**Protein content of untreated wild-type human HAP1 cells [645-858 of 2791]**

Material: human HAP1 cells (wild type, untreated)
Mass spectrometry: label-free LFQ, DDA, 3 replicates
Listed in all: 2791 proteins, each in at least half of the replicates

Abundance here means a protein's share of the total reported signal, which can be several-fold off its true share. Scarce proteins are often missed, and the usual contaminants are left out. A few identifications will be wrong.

rank	gene	name	amount (%)	seen_in
645	ATP1A1	Sodium/potassium-transporting ATPase subunit alpha-1	0.027	3/3
646	HCFC1	Host cell factor 1	0.027	3/3
647	SSBP1	Single-stranded DNA-binding protein, mitochondrial	0.027	3/3
648	PSMC6	26S proteasome regulatory subunit 10B	0.027	3/3
649	LARP1	La-related protein 1	0.027	3/3
650	H3-3A	Histone H3.3	0.027	3/3
651	HK1	Hexokinase-1	0.027	3/3
652	HADH	Hydroxyacyl-coenzyme A dehydrogenase, mitochondrial	0.027	3/3
653	SNRPF	Small nuclear ribonucleoprotein F	0.027	3/3
654	NOP58	Nucleolar protein 58	0.027	3/3
655	EIF3K	Eukaryotic translation initiation factor 3 subunit K	0.027	3/3
656	PPID	Peptidyl-prolyl cis-trans isomerase D	0.027	3/3
657	PDAP1	28 kDa heat- and acid-stable phosphoprotein	0.026	3/3
658	GLRX3	Glutaredoxin-3	0.026	3/3
659	CTSD	Cathepsin D	0.026	3/3
660	DSTN	Destrin	0.026	3/3
661	XPO5	Exportin-5	0.026	3/3
662	EIF3G	Eukaryotic translation initiation factor 3 subunit G	0.026	3/3
663	NUDT21	Cleavage and polyadenylation specificity factor subunit 5	0.026	3/3
664	SAFB	Scaffold attachment factor B1	0.026	3/3
665	SDHA	Succinate dehydrogenase [ubiquinone] flavoprotein subunit, mitochondrial	0.026	3/3
666	PAFAH1B1	Platelet-activating factor acetylhydrolase IB subunit beta	0.026	3/3
667	SRP72	Signal recognition particle subunit SRP72	0.025	3/3
668	EIF4A2	Eukaryotic initiation factor 4A-II	0.025	3/3
669	RDX	Radixin	0.025	3/3
670	CHD4	Chromodomain-helicase-DNA-binding protein 4	0.025	3/3
671	TCEA1	Transcription elongation factor A protein 1	0.025	3/3
672	GNPDA1	Glucosamine-6-phosphate deaminase 1	0.025	3/3
673	TXNDC17	Thioredoxin domain-containing protein 17	0.025	3/3
674	EIF5B	Eukaryotic translation initiation factor 5B	0.025	3/3
675	CORO1C	Coronin-1C	0.025	3/3
676	PFDN2	Prefoldin subunit 2	0.025	3/3
677	HK2	Hexokinase-2	0.025	3/3
678	ABCF1	ATP-binding cassette sub-family F member 1	0.025	3/3
679	TYMS	Thymidylate synthase	0.025	3/3
680	RRM2	Ribonucleoside-diphosphate reductase subunit M2	0.024	3/3
681	EEF1D	Elongation factor 1-delta	0.024	3/3
682	IMMT	MICOS complex subunit MIC60	0.024	3/3
683	GSR	Glutathione reductase, mitochondrial	0.024	3/3
684	ACO1	Cytoplasmic aconitate hydratase	0.024	3/3
685	MSH2	DNA mismatch repair protein Msh2	0.024	3/3
686	BLMH	Bleomycin hydrolase	0.024	3/3
687	IGF2BP3	Insulin-like growth factor 2 mRNA-binding protein 3	0.024	3/3
688	HNRNPC	Heterogeneous nuclear ribonucleoproteins C1/C2	0.024	3/3
689	PBK	Lymphokine-activated killer T-cell-originated protein kinase	0.024	3/3
690	SGTA	Small glutamine-rich tetratricopeptide repeat-containing protein alpha	0.024	3/3
691	PRPS1	Ribose-phosphate pyrophosphokinase 1	0.024	3/3
692	RANBP2	E3 SUMO-protein ligase RanBP2	0.024	3/3
693	POLR2B	DNA-directed RNA polymerase II subunit RPB2	0.024	3/3
694	PPP5C	Serine/threonine-protein phosphatase 5	0.024	3/3
695	AKR1A1	Aldo-keto reductase family 1 member A1	0.024	3/3
696	CNN2	Calponin-2	0.024	3/3
697	HADHB	Trifunctional enzyme subunit beta, mitochondrial	0.024	3/3
698	DBN1	Drebrin	0.024	3/3
699	DLAT	Dihydrolipoyllysine-residue acetyltransferase component of pyruvate dehydrogenase complex, mitochondrial	0.024	3/3
700	DDX46	Probable ATP-dependent RNA helicase DDX46	0.024	3/3
701	CAPN1	Calpain-1 catalytic subunit	0.023	3/3
702	COX4I1	Cytochrome c oxidase subunit 4 isoform 1, mitochondrial	0.023	3/3
703	SMC3	Structural maintenance of chromosomes protein 3	0.023	3/3
704	SRSF10	Serine/arginine-rich splicing factor 10	0.023	3/3
705	RAC1/RAC3	Ras-related C3 botulinum toxin substrate 1	0.023	3/3
706	BZW1	eIF5-mimic protein 2	0.023	3/3
707	ATP6V1B2	V-type proton ATPase subunit B, brain isoform	0.023	3/3
708	GPS1	COP9 signalosome complex subunit 1	0.023	3/3
709	ENAH	Protein enabled homolog	0.023	3/3
710	OTUB1	Ubiquitin thioesterase OTUB1	0.023	3/3
711	H1-3	Histone H1.3	0.022	3/3
712	COPS4	COP9 signalosome complex subunit 4	0.022	3/3
713	HNRNPH2	Heterogeneous nuclear ribonucleoprotein H2	0.022	3/3
714	NAPA	Alpha-soluble NSF attachment protein	0.022	3/3
715	PPIF	Peptidyl-prolyl cis-trans isomerase F, mitochondrial	0.022	3/3
716	STOML2	Stomatin-like protein 2, mitochondrial	0.022	3/3
717	MANF	Mesencephalic astrocyte-derived neurotrophic factor	0.022	3/3
718	THRAP3	Thyroid hormone receptor-associated protein 3	0.022	3/3
719	NCAPH	Condensin complex subunit 2	0.022	3/3
720	MTA2	Metastasis-associated protein MTA2	0.022	3/3
721	CAPZA2	F-actin-capping protein subunit alpha-2	0.022	3/3
722	SRP68	Signal recognition particle subunit SRP68	0.022	3/3
723	HNRNPU	Heterogeneous nuclear ribonucleoprotein U	0.022	3/3
724	CLTA	Clathrin light chain A	0.022	3/3
725	SMARCC1	SWI/SNF complex subunit SMARCC1	0.022	3/3
726	MOV10	Helicase MOV-10	0.022	3/3
727	NUP133	Nuclear pore complex protein Nup133	0.022	3/3
728	CFL2	Cofilin-2	0.022	3/3
729	DNMT1	DNA (cytosine-5)-methyltransferase 1	0.022	3/3
730	FXR1	RNA-binding protein FXR1	0.021	3/3
731	PABPC4	Polyadenylate-binding protein 4	0.021	3/3
732	TUBB2B	Tubulin beta-2B chain	0.021	3/3
733	CSK	Tyrosine-protein kinase CSK	0.021	3/3
734	MRTO4	mRNA turnover protein 4 homolog	0.021	3/3
735	ACTL6A	Actin-like protein 6A	0.021	3/3
736	EDF1	Endothelial differentiation-related factor 1	0.021	3/3
737	DAZAP1	DAZ-associated protein 1	0.021	3/3
738	ALDH9A1	4-trimethylaminobutyraldehyde dehydrogenase	0.021	3/3
739	SORD	Sorbitol dehydrogenase	0.021	3/3
740	HAT1	Histone acetyltransferase type B catalytic subunit	0.021	3/3
741	GEMIN5	Gem-associated protein 5	0.021	3/3
742	CTTN	Src substrate cortactin	0.021	3/3
743	HNRNPAB	Heterogeneous nuclear ribonucleoprotein A/B	0.021	3/3
744	SALL2	Sal-like protein 2	0.021	2/3
745	SMARCA5	SWI/SNF-related matrix-associated actin-dependent regulator of chromatin subfamily A member 5	0.021	3/3
746	ZNF326	DBIRD complex subunit ZNF326	0.021	3/3
747	IDH2	Isocitrate dehydrogenase [NADP], mitochondrial	0.021	3/3
748	PGRMC1	Membrane-associated progesterone receptor component 1	0.021	3/3
749	PNPT1	Polyribonucleotide nucleotidyltransferase 1, mitochondrial	0.021	3/3
750	KIF11	Kinesin-like protein KIF11	0.021	3/3
751	SERPINB6	Serpin B6	0.02	3/3
752	RPL22L1	Ribosomal protein eL22-like	0.02	3/3
753	MAGOH/MAGOHB	Protein mago nashi homolog	0.02	3/3
754	NCAPG	Condensin complex subunit 3	0.02	3/3
755	CBR1	Carbonyl reductase [NADPH] 1	0.02	3/3
756	JPT1	Jupiter microtubule associated homolog 1	0.02	3/3
757	ZC3HAV1	Zinc finger CCCH-type antiviral protein 1	0.02	3/3
758	COPS3	COP9 signalosome complex subunit 3	0.02	3/3
759	CELF1	CUGBP Elav-like family member 1	0.02	3/3
760	UBE2O	(E3-independent) E2 ubiquitin-conjugating enzyme	0.02	3/3
761	NIPSNAP1	Protein NipSnap homolog 1	0.02	3/3
762	BAG6	Large proline-rich protein BAG6	0.02	3/3
763	ACTN1	Alpha-actinin-1	0.02	3/3
764	BCAP31	B-cell receptor-associated protein 31	0.02	3/3
765	PPP1R7	Protein phosphatase 1 regulatory subunit 7	0.02	3/3
766	PRPF40A	Pre-mRNA-processing factor 40 homolog A	0.02	3/3
767	LUC7L2/FMC1	Putative RNA-binding protein Luc7-like 2	0.02	3/3
768	SNRPC	U1 small nuclear ribonucleoprotein C	0.02	3/3
769	RPS10	Small ribosomal subunit protein eS10	0.02	3/3
770	COX6B1	Cytochrome c oxidase subunit 6B1	0.02	3/3
771	BAZ1B	Tyrosine-protein kinase BAZ1B	0.02	3/3
772	SMU1	WD40 repeat-containing protein SMU1	0.02	3/3
773	CARM1	Histone-arginine methyltransferase CARM1	0.019	3/3
774	ACSL4	Long-chain-fatty-acid--CoA ligase 4	0.019	3/3
775	SAP18	Histone deacetylase complex subunit SAP18	0.019	3/3
776	ATP5PB	ATP synthase peripheral stalk subunit b, mitochondrial	0.019	3/3
777	NAA10	N-alpha-acetyltransferase 10	0.019	3/3
778	DKC1	H/ACA ribonucleoprotein complex subunit DKC1	0.019	3/3
779	USO1	General vesicular transport factor p115	0.019	3/3
780	VDAC3	Non-selective voltage-gated ion channel VDAC3	0.019	3/3
781	CUTA	Protein CutA	0.019	3/3
782	PRPSAP2	Phosphoribosyl pyrophosphate synthase-associated protein 2	0.019	3/3
783	ETF1	Eukaryotic peptide chain release factor subunit 1	0.019	3/3
784	ARPC2	Actin-related protein 2/3 complex subunit 2	0.019	3/3
785	ACIN1	Apoptotic chromatin condensation inducer in the nucleus	0.019	3/3
786	NANS	N-acetylneuraminate-9-phosphate synthase	0.019	3/3
787	SRSF9	Serine/arginine-rich splicing factor 9	0.019	3/3
788	AIMP2	Aminoacyl tRNA synthase complex-interacting multifunctional protein 2	0.019	3/3
789	RALY	RNA-binding protein Raly	0.019	3/3
790	TSN	Translin	0.019	3/3
791	HEATR1	HEAT repeat-containing protein 1	0.019	3/3
792	SERPINB9	Serpin B9	0.019	3/3
793	PPAT	Amidophosphoribosyltransferase	0.019	3/3
794	SOX2	Transcription factor SOX-2	0.019	3/3
795	BSG	Basigin	0.019	3/3
796	SNRNP40	U5 small nuclear ribonucleoprotein 40 kDa protein	0.019	3/3
797	CENPV	Centromere protein V	0.019	3/3
798	PGM2	Phosphopentomutase	0.019	3/3
799	MAP2K1	Dual specificity mitogen-activated protein kinase kinase 1	0.018	3/3
800	CNBP	CCHC-type zinc finger nucleic acid binding protein	0.018	3/3
801	SMC1A	Structural maintenance of chromosomes protein 1A	0.018	3/3
802	TMSB10	Thymosin beta-10	0.018	3/3
803	CORO1B	Coronin-1B	0.018	3/3
804	PPP2R2A	Serine/threonine-protein phosphatase 2A 55 kDa regulatory subunit B alpha isoform	0.018	3/3
805	WDHD1	WD repeat and HMG-box DNA-binding protein 1	0.018	3/3
806	ALDH1B1	Aldehyde dehydrogenase X, mitochondrial	0.018	3/3
807	DHFR	Dihydrofolate reductase	0.018	3/3
808	DIAPH1	Protein diaphanous homolog 1	0.018	3/3
809	SLIRP	SRA stem-loop-interacting RNA-binding protein, mitochondrial	0.018	3/3
810	DPY30	Protein dpy-30 homolog	0.018	3/3
811	RCN2	Reticulocalbin-2	0.018	3/3
812	MCTS1	Malignant T-cell-amplified sequence 1	0.018	3/3
813	XPO7	Exportin-7	0.018	3/3
814	UBE2L3/UBE2L5	Ubiquitin-conjugating enzyme E2 L3	0.018	3/3
815	NDUFS1	NADH-ubiquinone oxidoreductase 75 kDa subunit, mitochondrial	0.018	3/3
816	MTHFD1L	Monofunctional C1-tetrahydrofolate synthase, mitochondrial	0.018	3/3
817	MYL12A/MYL12B/MYL9	Myosin regulatory light chain 12A	0.018	3/3
818	UBE2K	Ubiquitin-conjugating enzyme E2 K	0.018	3/3
819	PFKL	ATP-dependent 6-phosphofructokinase, liver type	0.018	3/3
820	SLC1A5	Neutral amino acid transporter B(0)	0.018	3/3
821	NAMPT	Nicotinamide phosphoribosyltransferase	0.018	3/3
822	MARCKS	Myristoylated alanine-rich C-kinase substrate	0.018	3/3
823	PSPC1	Paraspeckle component 1	0.018	3/3
824	GNB2	Guanine nucleotide-binding protein G(I)/G(S)/G(T) subunit beta-2	0.018	3/3
825	BASP1	Brain acid soluble protein 1	0.017	3/3
826	WDR77	Methylosome protein WDR77	0.017	3/3
827	PIN4	Peptidyl-prolyl cis-trans isomerase NIMA-interacting 4	0.017	3/3
828	PAK2	Serine/threonine-protein kinase PAK 2	0.017	3/3
829	SF3A2	Splicing factor 3A subunit 2	0.017	3/3
830	GRSF1	G-rich sequence factor 1	0.017	3/3
831	PSMD8	26S proteasome non-ATPase regulatory subunit 8	0.017	3/3
832	TLN2	Talin-2	0.017	3/3
833	DRG1	Developmentally-regulated GTP-binding protein 1	0.017	3/3
834	EIF2A	Eukaryotic translation initiation factor 2A	0.017	3/3
835	RAB1A	Ras-related protein Rab-1A	0.017	3/3
836	SMAP	Small acidic protein	0.017	3/3
837	PSMD10	26S proteasome non-ATPase regulatory subunit 10	0.017	3/3
838	MRPL12	Large ribosomal subunit protein bL12m	0.017	3/3
839	RCN1	Reticulocalbin-1	0.017	3/3
840	CHORDC1	Cysteine and histidine-rich domain-containing protein 1	0.017	3/3
841	CSTF2	Cleavage stimulation factor subunit 2	0.017	3/3
842	GLOD4	Glyoxalase domain-containing protein 4	0.017	3/3
843	SSR4	Translocon-associated protein subunit delta	0.017	3/3
844	BAG2	BAG family molecular chaperone regulator 2	0.017	3/3
845	TMX1	Thioredoxin-related transmembrane protein 1	0.017	3/3
846	MYO5A	Unconventional myosin-Va	0.017	3/3
847	PFDN6	Prefoldin subunit 6	0.017	3/3
848	OXCT1	Succinyl-CoA:3-ketoacid coenzyme A transferase 1, mitochondrial	0.017	3/3
849	ATXN2L	Ataxin-2-like protein	0.017	3/3
850	NOL6	Nucleolar protein 6	0.017	3/3
851	MDK	Midkine	0.017	3/3
852	IDH3B	Isocitrate dehydrogenase [NAD] subunit beta, mitochondrial	0.017	3/3
853	COX5B	Cytochrome c oxidase subunit 5B, mitochondrial	0.017	3/3
854	PRPF6	Pre-mRNA-processing factor 6	0.017	3/3
855	NUP205	Nuclear pore complex protein Nup205	0.017	3/3
856	PSMB7	Proteasome subunit beta type-7	0.017	3/3
857	TMPO	Lamina-associated polypeptide 2, isoform alpha	0.017	3/3
858	TRIM25	E3 ubiquitin/ISG15 ligase TRIM25	0.017	3/3